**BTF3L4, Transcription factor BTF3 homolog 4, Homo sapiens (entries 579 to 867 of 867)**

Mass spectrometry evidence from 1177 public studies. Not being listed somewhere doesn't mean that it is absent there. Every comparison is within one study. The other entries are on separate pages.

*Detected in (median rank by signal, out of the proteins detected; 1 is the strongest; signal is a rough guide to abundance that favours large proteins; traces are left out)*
- SUIT-2 cells: #1500 of 2300 (2 studies, 1400 to 1500)
- pancreatic duct-like organoids: #2200 of 5200 (2 studies, 1600 to 2700)
- skin mast cells: #1600 of 2900 (1 study)
- liver spheroids: #2400 of 5900 (1 study)
- skin tumor: #2500 of 6500 (1 study)
- breast: #2500 of 6600 (2 studies, 2400 to 2600)
- SK-N-SH cells (Homo sapiens with West Nile virus): #1700 of 3200 (1 study)
- DU145 cells: #2400 of 6200 (2 studies, 2200 to 2700)
- carotid atherosclerotic plaque: #2100 of 4400 (1 study)
- SU.86.86 cells: #2700 of 7900 (1 study)
- urinary bladder: #2100 of 4600 (1 study)
- jejunal mucosa: #2500 of 6400 (1 study)
- adipose tissue mast cells: #1700 of 3000 (1 study)
- IGROV1 cells: #2200 of 5200 (1 study)
- paraganglioma: #1800 of 3500 (1 study)
- embryoid bodies: #2100 of 4700 (1 study)
- CaOV3 cells: #2200 of 5000 (1 study)
- hepatocytes: #2000 of 4100 (7 studies, 1500 to 2400)
- BJ fibroblasts: #1600 of 2500 (1 study)
- Hs 578T cells: #2400 of 5600 (2 studies, 1400 to 3300)
- pelvis: #2300 of 5400 (1 study)
- colon submucosa/wall: #1700 of 3000 (1 study)
- PSN1 cells: #3000 of 8900 (1 study)
- SK-N-SH cells (Homo sapiens with Japanese encephalitis virus): #1800 of 3200 (1 study)
- SNU-C5 cells (Homo sapiens with Escherichia coli): #3000 of 9100 (1 study)
- SK-N-SH cells: #1800 of 3300 (1 study)
- glioblastoma stem cells: #1900 of 3400 (1 study)
- JHOC-5 cells: #2700 of 6900 (2 studies, 2600 to 2800)
- brain microvascular endothelial cells: #2200 of 4900 (5 studies, 1100 to 2600)
- fibroblasts (Homo sapiens with Human betaherpesvirus 5): #2700 of 6900 (1 study)
- dermal microvascular endothelial cells: #2600 of 6700 (2 studies, 1700 to 3600)
- OVSAHO cells: #2300 of 5000 (1 study)
- hepatocyte spheroids: #1800 of 3200 (3 studies, 1300 to 2000)
- premotor cortex: #2000 of 3700 (1 study)
- U1 cells (Homo sapiens with Human immunodeficiency virus 1): #2600 of 6400 (1 study)
- Huh7 cells (Homo sapiens with Severe acute respiratory syndrome coronavirus 2): #2500 of 5900 (2 studies, 1600 to 3400)
- OECM-1 cells: #2700 of 6700 (1 study)
- small airway: #1700 of 2600 (1 study)
- Patu-T cells: #1700 of 2800 (1 study)
- internal thoracic artery endothelial cells: #1800 of 3000 (1 study)
- left atrium: #2400 of 5300 (1 study)
- BT-549 cells: #2500 of 5900 (4 studies, 1300 to 3000)
- Caco-2 cells (Homo sapiens with Severe acute respiratory syndrome coronavirus 2): #2300 of 5100 (4 studies, 1900 to 3200)
- KM12 cells: #2400 of 5500 (2 studies, 2400 to 2500)
- ileum: #2000 of 3500 (1 study)
- SNU-C5 cells: #2900 of 8000 (1 study)
- induced regulatory T cells: #2000 of 3500 (1 study)
- melanoma: #2800 of 7300 (3 studies, 1100 to 3700)
- LS180 cells: #3500 of 11000 (1 study)
- SNU-423 cells: #2700 of 6600 (1 study)
- THP-1 macrophages (Homo sapiens with Vaccinia virus): #2800 of 7200 (1 study)
- LNCaP AI cells: #2800 of 6700 (1 study)
- Ewing sarcoma xenograft tumors (Homo sapiens with Mus musculus): #2500 of 5600 (1 study)
- HCCLM3 cells: #2600 of 5800 (1 study)
- LM2 cells: #2900 of 7400 (1 study)
- 293T cells (Homo sapiens with Severe acute respiratory syndrome coronavirus 2): #3000 of 7600 (1 study)
- GSC456 glioblastoma stem cells: #2900 of 7000 (1 study)
- mesangial cells: #2800 of 6800 (1 study)
- HFFF2 cells: #2800 of 6700 (1 study)
- activated CD4+ T cells: #2000 of 3400 (1 study)
- KM12L4a cells: #2600 of 5600 (1 study)
- primary hepatocytes: #2600 of 5400 (2 studies, 2400 to 2800)
- skull: #2300 of 4200 (2 studies, 2100 to 2500)
- epithelium overlying fibroblastic foci: #1800 of 2500 (1 study)
- iPSC-derived cardioids: #2400 of 4600 (1 study)
- DKFZ-BT66 cells: #2700 of 5700 (1 study)
- UPMM3 cells: #2000 of 3200 (1 study)
- colon: #2400 of 4400 (5 studies, 1700 to 3100)
- right atrial appendage: #2200 of 3900 (1 study)
- liver: #2500 of 4800 (14 studies, middle half 2300 to 2700)
- rectal cancer: #2300 of 4000 (1 study)
- low-density neutrophils: #2000 of 3200 (1 study)
- C-28/I2 cells: #2200 of 3800 (1 study)
- right atrium: #2600 of 5200 (2 studies)
- CD8+ T cell clones: #1900 of 2800 (1 study)
- 1BR3-hTERT cells: #3100 of 7400 (1 study)
- Huh7 cells (Homo sapiens with SARS coronavirus): #2900 of 6500 (1 study)
- HSC-6 cells: #2100 of 3200 (1 study)
- SW480 and SW620 cells: #2200 of 3700 (1 study)
- Hep3B2.1-7 cells: #3000 of 6600 (1 study)
- ARPE-19 cells: #3000 of 6600 (2 studies, 2700 to 3300)
- CuFi-5 cells: #2200 of 3700 (1 study)
- jejunal enterocytes: #2900 of 6200 (1 study)
- B cells: #2500 of 4400 (2 studies, 760 to 4200)
- NIH:OVCAR-3 cells: #2600 of 4900 (1 study)
- mitral valve: #2000 of 3000 (1 study)
- macrophages: #2300 of 3900 (1 study)
- ES-2 cells: #2600 of 4800 (1 study)
- tonsil: #2700 of 5000 (1 study)
- JeKo-1 cells: #2800 of 5500 (1 study)
- MDA-MB-231-LM2 cells: #2900 of 5600 (1 study)
- SW1463 cells: #3600 of 8600 (1 study)
- KMS-34 cells: #2600 of 4700 (1 study)
- kidney cortex: #3100 of 6200 (1 study)
- MEL202 R625G-DEG cells: #3500 of 7900 (1 study)
- intestinal organoid monolayers (Homo sapiens with microbial community): #3100 of 6300 (1 study)
- hippocampus: #2500 of 4100 (2 studies, 2400 to 2700)
- CD4+ CAR-T cells: #2800 of 5100 (1 study)
- NCI-H1650 cells: #2300 of 3300 (1 study)
- femoral artery: #2400 of 3600 (1 study)
- MOLT-4 cells: #3000 of 5600 (2 studies, 2900 to 3100)
- cardiac microtissue: #2300 of 3300 (1 study)
- pancreatic stroma: #2900 of 5300 (1 study)
- differentiated neural progenitor cells: #3200 of 5900 (1 study)
- OKF6/TERT1 cells: #2600 of 4100 (1 study)
- colon mucosa: #2900 of 4900 (1 study)
- AsPC-1 cells: #3400 of 6700 (1 study)
- bladder cancer cell lines: #2900 of 4900 (1 study)
- articular chondrocytes: #3600 of 7200 (1 study)
- iPSC-derived retinal pigment epithelium: #3700 of 7600 (1 study)
- fibroblasts (Homo sapiens with Murine respirovirus): #3600 of 7300 (1 study)
- ovarian carcinoma: #2800 of 4400 (1 study)
- astrocytes (Homo sapiens with Severe acute respiratory syndrome coronavirus 2): #3200 of 5600 (1 study)
- IMR-90 cells: #3700 of 7500 (1 study)
- SiHa cells (Homo sapiens with Human papillomavirus type 16): #2700 of 3900 (1 study)
- A549 cells (Homo sapiens with Simian adenovirus Y25 with Severe acute respiratory syndrome coronavirus 2): #3500 of 6400 (1 study)
- CD8+ CAR-T cells: #3500 of 6400 (1 study)
- nasal epithelium ALI culture (Homo sapiens with Severe acute respiratory syndrome coronavirus 2): #2900 of 4300 (1 study)
- pancreatic neuroendocrine neoplasm: #3600 of 7000 (1 study)
- nasal epithelium ALI culture: #2900 of 4300 (1 study)
- HK-2 cells (Homo sapiens with Severe acute respiratory syndrome coronavirus 2): #2900 of 4300 (1 study)
- aortic smooth muscle cells: #3200 of 5300 (1 study)
- temporal cortex: #3300 of 5300 (1 study)
- astrocytes (Homo sapiens with Human immunodeficiency virus 1 with Severe acute respiratory syndrome coronavirus 2): #3400 of 5600 (1 study)
- temporal artery: #2900 of 4200 (1 study)
- Huh7 cells (Homo sapiens with MERS coronavirus): #3800 of 6900 (1 study)
- TIG-3 cells: #3800 of 6700 (1 study)
- K029A cells: #3700 of 6600 (1 study)
- HLE-B3 cells: #3200 of 4600 (1 study)
- entorhinal cortex: #3300 of 4800 (1 study)
- ovarian clear cell carcinoma cells: #3800 of 6100 (1 study)
- synovial membrane: #4000 of 7000 (1 study)
- prefrontal cortex: #4500 of 8500 (1 study)
- white matter: #4100 of 6900 (1 study)
- hippocampal graft (Homo sapiens with Mus musculus): #4400 of 7600 (1 study)
- N/TERT-1 keratinocytes: #4400 of 6900 (1 study)
- OV231 cells: #4500 of 7200 (1 study)
- patient-derived tumoroids: #4400 of 6600 (1 study)
- kidney tubulointerstitium: #4500 of 6800 (1 study)
- PEO1 cells: #4400 of 6300 (1 study)
- placenta barrier model: #4800 of 7000 (1 study)
- D283 Med cells: #5800 of 9600 (1 study)

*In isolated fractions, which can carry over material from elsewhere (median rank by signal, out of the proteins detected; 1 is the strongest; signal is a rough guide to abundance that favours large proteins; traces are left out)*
- UL3 cells, acid-soluble proteins: #85 of 340 (1 study)
- THP-1 macrophages, culture medium: #110 of 430 (1 study)
- HEK293F cells, cytosol: #290 of 2900 (1 study)
- MDA-MB-231 cells, cytosol: #440 of 4200 (1 study)
- T-47D cells, extracellular vesicles: #200 of 690 (1 study)
- MDA-MB-231 cells, nucleus: #570 of 4600 (1 study)
- HEK293 cells, culture medium: #420 of 2500 (1 study)
- HEK293F cells, sucrose cushion pellet: #390 of 2000 (1 study)
- U2OS cells, microtubule-enriched residue: #480 of 2800 (1 study)
- MDS-L cells, nucleus: #440 of 2400 (1 study)
- IMR-5 cells, plasma membrane: #640 of 4500 (1 study)
- MDA-MB-231 cells, membranes: #700 of 4300 (1 study)
- iPSC-derived motor neurons, synaptosomes: #620 of 3300 (1 study)
- fibroblasts, cytosol: #840 of 6100 (1 study)
- HEK293 cells, cytosol: #640 of 3500 (1 study)
- SK-N-BE(2)-C cells, plasma membrane: #760 of 4900 (1 study)
- fibroblasts, cytosol (Homo sapiens with Murine respirovirus): #870 of 5900 (1 study)
- HEK293F cells, cytoplasm: #930 of 5700 (1 study)
- engineered vascular tissue, soluble extract: #1100 of 8100 (1 study)
- HCT116 cells, culture medium: #650 of 2500 (1 study)
- HEK293 cells, soluble fraction: #880 of 4300 (1 study)
- BLaER1 cells, chromatin: #940 of 4800 (1 study)
- PANC-1 cells, culture medium: #740 of 2800 (1 study)
- HCT116 cells, cytoplasm: #790 of 3200 (1 study)
- Kelly cells, plasma membrane: #900 of 3400 (1 study)
- pancreatic cancer cell lines, cell surface: #950 of 3600 (1 study)
- NGP cells, plasma membrane: #1200 of 5500 (1 study)
- HEK293F cells, microsomes: #1000 of 3500 (1 study)
- neuroblastoma xenograft, plasma membrane: #1100 of 4500 (1 study)
- HEK293 cells, nucleoplasm: #1100 of 4000 (1 study)
- kidney organoids, cellular fraction: #1200 of 4100 (1 study)
- NB-EBC1 cells, plasma membrane: #1400 of 5000 (1 study)
- foreskin fibroblasts, cytoplasm: #1600 of 5900 (1 study)
- NBL-S cells, plasma membrane: #1400 of 4800 (1 study)
- IMR-90 cells, soluble fraction: #2000 of 7100 (1 study)
- fibroblasts, organelles (Homo sapiens with Murine respirovirus): #2000 of 6700 (1 study)

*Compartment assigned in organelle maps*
- cytosol: U2OS cells, NCI-H1975 cells, NCI-H2009 cells, SGBS preadipocytes, THP-1 cells, iNeurons, iPSC-CMs, A549 cells
- cytosol, including cytoskeleton: HCC827 cells, MCF7 cells, NCI-H322 cells, U251 cells

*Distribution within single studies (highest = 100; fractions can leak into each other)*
- haematopoietic and lymphoid cancer cell lines 100, stomach cancer cell lines 61, thyroid cancer cells 61, prostate cancer cell lines 58, down to biliary tract cancer cell lines 28
- SET-2 cells 100, UT-7 cells 90, Kasumi-1 cells 88, THP-1 cells 84, down to SD-1 cells 36
- A375 cells 100, RPMI-7951 cells 64, SK-MEL-3 cells 51, G-361 cells 48, down to SK-MEL-1 cells 39
- COR-L24 cells 100, KYSE-270 cells 41, TT cells 41, SU.86.86 cells 23
- 2102Ep cells 100, embryonic stem cells 76, foreskin fibroblasts 41
- SNU-182 cells 100, HLE cells 81, HLF cells 79, HuH-6 cells 75, down to PLC/PRF/5 cells 26
- K562 cells 100, MCF7 cells 98, A431 cells 89, SK-MEL-2 cells 85, down to NCI-H1975 cells 49
- Panc 10.05 cells 100, HPAC cells 70, PANC-1 cells 59, SW1990 cells 39, down to AsPC-1 cells 11
- SNU-182 cells 100, HLE cells 81, HLF cells 79, Huh-6 cells 75, down to PLC/PRF/5 cells 26
- KURAMOCHI cells 100, CaOV3 cells 84, OVSAHO cells 79, IGROV1 cells 75, down to SK-OV-3 cells 44
- bone marrow reticulocytes 100, reticulocytes 79
- fractions of neural stem cells: cytosol 100, whole 92, nucleus 36
- MOLM-16 cells 100, K562 cells 87, NOMO-1 cells 49
- fractions of MDA-MB-231 cells: large extracellular vesicles 100, small extracellular vesicles 68, motile vesicles 39, blebbisomes 39

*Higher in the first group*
- PeS-9 (4 µM, 48 h) vs DMSO vehicle [human 22Rv1 prostate cancer cells]: 1.7x (n=3)
- dBET6-resistant vs parental [human A1847 ovarian cancer cells]: 1.6x (n=4)
- thalidomide-degrader-resistant vs parental [human A1847 ovarian cancer cells]: 1.5x (n=4)
- gemcitabine (20 nM, 24 h) vs untreated [human A375 melanoma cells]: 1.7x (n=3)
- SARS-CoV-2 infection vs mock [primary human brain astrocytes cultured from healthy cortical tissue]: 1.3x (n=3)
- 24 h after induction vs uninduced, both DMSO vehicle [chromatin fraction of human BLaER1 cells]: 1.6x (n=3)
- SARS-CoV-2 infection (24 h) vs mock [human Calu-3 cells]: 2.1x (n=3)
- day 43 vs day 0 of differentiation [human cerebral organoids derived from stem cells]: 1.8x (n=4)
- day 70 vs day 0 of differentiation [human cerebral organoids derived from stem cells]: 1.8x (n=4)
- colorectal cancer tumor vs adjacent normal tissue [colon tissue from colorectal cancer patients]: 1.6x (n=45)
- 14 days of differentiation (PBS) vs undifferentiated [human neural stem cells differentiated in culture for 14 days vs human neural stem cells in culture]: 1.5x (n=3)
- 120 days of differentiation vs undifferentiated stem cells [human neocortex-derived neuroepithelial stem cell cultures]: 1.8x (n=2)
- 3D bioreactor vs 2D plate culture, exomeres [conditioned medium of human DiFi colorectal cancer cells]: 7.5x (n=3)
- invasive carcinoma vs FOXJ1-negative epithelium [laser-microdissected epithelial cells from human fallopian tube lesions and high-grade serous carcinoma]: 1.5x (n=6)
- HNF4A DNA-binding domain deletion vs wild type, at day 9 [hepatic progenitor cells (day 9 of differentiation) derived from human embryonic stem cells]: 1.6x (n=4)
- 25 µM mitragynine (24 h) vs DMSO vehicle [human HT-29 colorectal adenocarcinoma cells]: 1.7x (n=5)
- 50 µM mitragynine (24 h) vs DMSO vehicle [human HT-29 colorectal adenocarcinoma cells]: 1.8x (n=5)
- day 7 vs day 0 of differentiation [human imBMEP-A immortalized bone marrow erythroid progenitor cells]: 1.6x (n=8)
- Inflachromene (5 days) vs untreated [proliferative early-passage human IMR90 lung fibroblasts]: 1.5x (n=3)
- day 12 vs day 0 of neuronal differentiation [H9 human embryonic stem cells differentiating into induced neurons by NGN2 induction]: 1.4x (n=2)
- iPSC 201B7 vs parental dermal fibroblasts [human induced pluripotent stem cells 201B7 vs human dermal fibroblasts HDF1388 in culture]: 2x (n=3)
- chronic BRAF-inhibitor resistant vs parental, both DMSO-treated [human K029A melanoma cells]: 1.5x (n=3)
- PMA vs untreated, in SNORD127-inactivated cells [human K562 cells with SNORD127 gene inactivated]: 1.6x (n=3)
- LNCaP prostate cancer cells vs benign RWPE-1 cells, both in MEM [human LNCaP prostate cancer cells vs human RWPE-1 benign prostate epithelial cells]: 1.6x (n=3)
- day 15 of differentiation vs day 0, wild type [human LUHMES cells differentiated towards neurons in culture]: 1.9x (n=3)
- PLXNB2 siRNA knockdown vs control siRNA, both as clusters [human MDA-MB-231 breast cancer cells]: 1.5x (n=3)
- day 10 vs day 1 of differentiation, with IGF1 [primary human myotubes differentiated in culture from skeletal muscle myoblasts in serum-free medium]: 1.6x (n=4)
- IFN-γ (24 h) vs untreated control at 24 h [human U-2 OS osteosarcoma cells]: 2x (n=3)

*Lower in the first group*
- actinomycin D + nutlin-3a vs untreated [human A549 lung carcinoma cells (lysate)]: 2x (n=3)
- TGS1 knockdown vs control shRNA [human acute myeloid leukaemia cells]: 1.6x (n=3)
- EBV infection (4 days) vs uninfected [primary B cells isolated from human peripheral blood and cultured]: 1.7x (n=3)
- EBV infection (7 days) vs uninfected [primary B cells isolated from human peripheral blood and cultured]: 1.4x (n=3)
- EBV infection (28 days) vs uninfected [primary B cells isolated from human peripheral blood and cultured]: 1.6x (n=3)
- cortical organoids (BrainPhys medium) vs undifferentiated iPSCs [10-week cortical organoids differentiated from human induced pluripotent stem cells vs human induced pluripotent stem cells (UCLiOO017-A-1 line)]: 2.1x (n=3)
- Plasmax vs DMEM culture medium [human CRL-1620 brain cancer cells]: quantified only in DMEM (n=3)
- STM METTL3 inhibitor vs DMSO [cultured human cells]: 1.5x (n=4)
- Barrett's esophagus vs normal esophagus [esophageal biopsies from humans]: 2.6x (n=5)
- HSV-1 infection 36 h vs 0 h [human gingival fibroblasts cultured in vitro]: 1.9x (n=3)
- HSV-1 infection 48 h vs 0 h [human gingival fibroblasts cultured in vitro]: 1.9x (n=3)
- HSV-1 infection 72 h vs 0 h [human gingival fibroblasts cultured in vitro]: 1.6x (n=3)
- MG132 vs DMSO in complete medium [human HEK293T cells]: 1.8x (n=4)
- MG132 vs DMSO in cysteine-free medium [human HEK293T cells]: 2.1x (n=4)
- MG132 (from 2 h after infection) vs no MG132, in vaccinia virus infection at 12 h [human HFFF-TERT fibroblasts]: 1.3x (n=3)
- narciclasine (24 h) vs DMSO [human HMC3 microglial cells]: 2.5x (n=3)
- Torin2 (24 h) vs DMSO [human HMC3 microglial cells]: 2.8x (n=3)
- induced hepatocytes vs iPSCs, both control [induced hepatocytes differentiated from human iPSCs in culture vs human induced pluripotent stem cells]: 1.9x (n=5)
- day 15 vs day 9 of differentiation [human iPSC-derived NGN2-induced glial-free excitatory neurons (igNeurons) differentiated from iPSCs]: 1.7x (n=3)
- day 5 vs day 0 of doxycycline-induced NGN3 differentiation [human NGN3-inducible iPSC-derived neurons (NGN3m line) differentiated in culture]: 1.8x (n=3)
- HSV-1 (MOI 1, 5 days) vs mock infection [human iPSC-derived (KOLF2.1J) neurons differentiated for 21 days]: 1.7x (n=3)
- day 7 of differentiation vs day 0 iPSCs [human Ff-I01 iPSCs differentiated into hepatocyte-like cells in 2D culture]: 2.3x (n=3)
- day 9 of differentiation vs day 0 iPSCs [human Ff-I01 iPSCs differentiated into hepatocyte-like cells in 2D culture]: 1.5x (n=3)
- day 11 of differentiation vs day 0 iPSCs [human Ff-I01 iPSCs differentiated into hepatocyte-like cells in 2D culture]: 1.6x (n=3)
- day 13 of differentiation vs day 0 iPSCs [human Ff-I01 iPSCs differentiated into hepatocyte-like cells in 2D culture]: 2.1x (n=3); this study has 2 more such comparisons
- basal-out suspension culture vs Matrigel culture, both in differentiation medium for 6 days [human jejunal enteroids derived from adult stem cells]: 1.7x (n=4)
- imatinib-resistant ImR vs parental K562, both drug-free [human K562 chronic myeloid leukemia cells and their imatinib-resistant derivative ImR]: 1.8x (n=4)
- differentiation day 3 (72 h) vs proliferating myoblasts (day -1) [immortalized human KM155C25 skeletal muscle satellite cells]: 1.3x (n=3)
- differentiation day 4 (96 h) vs proliferating myoblasts (day -1) [immortalized human KM155C25 skeletal muscle satellite cells]: 1.6x (n=3)
- co-culture with neural progenitor cells vs spheroids alone [human MCF-7 breast cancer cells FACS-sorted from 3D spheroids]: 1.6x (n=4)
- acinar cell carcinoma vs normal [formalin-fixed paraffin-embedded pancreas tissue from people]: 2x (n=9)
- pancreatic ductal adenocarcinoma vs normal [formalin-fixed paraffin-embedded pancreas tissue from people]: 1.7x (n=9)
- day 8 vs day 0 of neuronal induction, 3D culture [human ReNcell neural stem cells differentiated into neurons]: 1.4x (n=2)
- day 18 vs day 0 of neuronal induction, 3D culture [human ReNcell neural stem cells differentiated into neurons]: 1.7x (n=2)
- retinoic acid in 3% FBS for 6 days vs undifferentiated [human SH-SY5Y neuroblastoma cells]: 3.8x (n=3)
- 2 days after wounding vs 1 day after wounding [full-thickness skin biopsies from leg wounds of healthy older adults]: 1.5x (n=14)
- periprosthetic joint infection vs non-infectious arthroplasty failure [sonicate fluid from arthroplasty components removed at revision surgery from people]: 2x (n=24)
- TNF plus cycloheximide (24 h) vs before treatment [culture supernatant of human THP-1 cells]: 4.5x (n=4)
- lytic reactivation vs latent, both UV-crosslinked [XRNAX interphase extracts from KSHV-infected human TREx-BCBL1-RTA cells]: quantified only in latent UV (n=2)
- DON vs untreated [human U937 promonocytic cells]: 1.4x (n=3)
- DON plus prostratin vs untreated [human U937 promonocytic cells]: 1.4x (n=3)

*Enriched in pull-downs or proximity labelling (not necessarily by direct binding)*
- BioID2-CRBN pull-down vs control [streptavidin pull-downs of biotinylated proteins from cultured human epithelial cells expressing BioID2 constructs]: 9.5x (n=5)
- BioID2-RPA3 pull-down vs parental cells without bait, untreated [streptavidin pull-downs of biotinylated proteins from human HEK293 Flp-In T-REx cells]: quantified only in RPA3 untreated (n=3)
- hydroxylamine-treated (S-palmitoylated protein enrichment) vs no hydroxylamine control [acyl-biotin exchange streptavidin pull-downs from human HEK293 cells]: quantified only in hydroxylamine (n=4)
- BioID2-LRRK2 pull-down vs BioID2 tag alone [BioID2 streptavidin pull-downs from human HEK293T cells]: 6.4x (n=9)
- UltraID-MALT1 wild type vs UltraID-P2A-MALT1 control [streptavidin pull-downs of biotin-labelled proteins from MALT1-knockout Jurkat cells reconstituted with UltraID constructs]: quantified only in UltraID-MALT1 wt (n=3)

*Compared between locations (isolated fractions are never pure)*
- embryonal carcinoma cells vs foreskin fibroblasts [Homo sapiens]: 2.6x higher (n=3)
- nucleus vs cytosol, resting cells [Homo sapiens CD4+ T cells]: 3x lower (n=3)
- membrane/organelle fraction vs cytosol, resting cells [Homo sapiens CD4+ T cells]: 2.6x lower (n=3)
- isolated cerebral vessels vs bulk cortical tissue [cortical brain tissue of healthy adult humans]: 1.9x lower (n=4)
- embryonic stem cells vs foreskin fibroblasts [Homo sapiens]: 1.9x higher (n=3)
- fibroblastic foci vs IPF alveoli [laser-capture microdissected formalin-fixed lung tissue from humans]: 2.2x higher (n=12)
- nuclear vs cytoplasmic fraction, mock-infected [Homo sapiens foreskin fibroblasts]: 5x lower (n=3)
- nuclear fraction vs cytoplasmic fraction [Homo sapiens HEK293F cells]: 4.8x lower (n=4)
- microsomes vs cell lysate [human HEK293T cells expressing cleavable epitope-tagged SEC61b]: 1.3x lower (n=3)
- HepG2 cells vs PH5CH hepatocytes [Homo sapiens]: 1.6x higher (n=3)
- HLE cells vs PH5CH hepatocytes [Homo sapiens]: 2x higher (n=3)
- HUVECs vs iPSCs [Homo sapiens]: 1.6x lower (n=3)
- KURAMOCHI vs NIHOVCAR3 cells [Homo sapiens]: 1.6x higher (n=6)
- nucleus vs whole cell input [human neural stem cells]: 2.4x lower (n=4)
- nucleus vs cytosol [human neural stem cells]: 2.7x lower (n=4)
- hSYN1::dTomato+ neurons vs SOX2::EGFP+ progenitors at day 40 [Homo sapiens]: 1.3x higher (n=3)
- hSYN1::dTomato+ neurons vs SOX2::EGFP+ progenitors at day 60 [Homo sapiens]: 1.4x higher (n=3)
- PC3 vs 22RV1 cells, both vehicle controls in full medium [Homo sapiens]: 2.1x lower (n=2)
- whole adipose tissue vs stromal vascular fraction [Homo sapiens]: 1.6x higher (n=7)

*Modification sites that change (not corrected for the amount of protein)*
- S109 phosphorylation (Q96K17): 10% serum (10 min) vs untreated [human BT-474 cells]: 1.6x lower (n=4)
- S153 phosphorylation (Q96K17): okadaic acid vs untreated [human retinal pigment epithelial cells]: 2x higher (n=3)